== Plasmodium falciparum PF3D7_1321700 (Splicing factor 1) [Q8IE99] ==

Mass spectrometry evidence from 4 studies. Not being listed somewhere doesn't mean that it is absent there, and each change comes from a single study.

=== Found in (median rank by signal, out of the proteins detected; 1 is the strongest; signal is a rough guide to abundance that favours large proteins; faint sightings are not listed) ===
- cultured cells | #760 of 3800 (2 studies, 660 to 850)
- gametocytes | #940 of 4300 (1 study)
- asexual blood stage (Plasmodium falciparum with Homo sapiens) | #1400 of 5900 (1 study)
- cultured cells (Plasmodium falciparum with Homo sapiens) | #1300 of 2500 (1 study)